Title: acnB Aconitate hydratase B, Bordetella pertussis [Q7VX06]

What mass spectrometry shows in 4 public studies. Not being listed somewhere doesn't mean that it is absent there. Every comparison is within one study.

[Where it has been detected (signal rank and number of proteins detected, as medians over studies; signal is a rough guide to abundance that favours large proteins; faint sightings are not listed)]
cultured cells	#380 of 1500 (4 studies, 57 to 880)

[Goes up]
hfq deletion vs wild type, both in iron-replete medium [Bordetella pertussis Tohama I cultured in Steiner-Scholte medium]: 8.3× (n=4)

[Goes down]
iron-depleted vs iron-replete medium, hfq mutant [Bordetella pertussis Tohama I cultured in Steiner-Scholte medium]: 25× (n=4)
JN1 rplN 5'-UTR mutant vs wild type [Bordetella pertussis Tohama I bacterial cells grown in Stainer-Scholte medium]: 2.2× (n=3)